== etfb.L, Electron transfer flavoprotein subunit beta in Xenopus laevis ==

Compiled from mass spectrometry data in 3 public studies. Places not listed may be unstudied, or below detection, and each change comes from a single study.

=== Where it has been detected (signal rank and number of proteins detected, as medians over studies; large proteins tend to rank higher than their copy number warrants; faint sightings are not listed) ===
- oocytes: #430 of 5100 (1 study)
- D11 blastomere: #250 of 430 (1 study)
- animal cap blastomeres: #370 of 740 (1 study)

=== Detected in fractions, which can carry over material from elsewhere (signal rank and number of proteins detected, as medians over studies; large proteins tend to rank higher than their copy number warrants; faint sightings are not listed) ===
- D11 blastomere, aspirated subcellular portion: #230 of 1200 (1 study)